# Cysteine-rich protein 2-like (crip2l), Danio rerio [Q5TYR6]

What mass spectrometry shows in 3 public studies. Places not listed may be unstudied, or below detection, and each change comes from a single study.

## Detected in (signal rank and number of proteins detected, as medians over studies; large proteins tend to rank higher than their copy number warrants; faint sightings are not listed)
  heart ventricle; no. 110 of 440 (1 study)
  heart atrium; no. 210 of 830 (1 study)
  larva; no. 3900 of 6000 (1 study)